== CTHT_0051970 – Large ribosomal subunit protein bL17m, Chaetomium thermophilum [G0SDJ1] ==

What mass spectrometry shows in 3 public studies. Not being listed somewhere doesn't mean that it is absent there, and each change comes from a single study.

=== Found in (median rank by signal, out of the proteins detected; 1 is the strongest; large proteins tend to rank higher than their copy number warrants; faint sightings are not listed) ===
- cultured cells: #1500 of 5000 (1 study)
- mycelium: #2600 of 3700 (1 study)

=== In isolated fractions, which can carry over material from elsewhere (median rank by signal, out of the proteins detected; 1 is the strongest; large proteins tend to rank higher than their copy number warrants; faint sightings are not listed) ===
- cultured cells, high-molecular-weight SEC fractions: #710 of 3000 (1 study)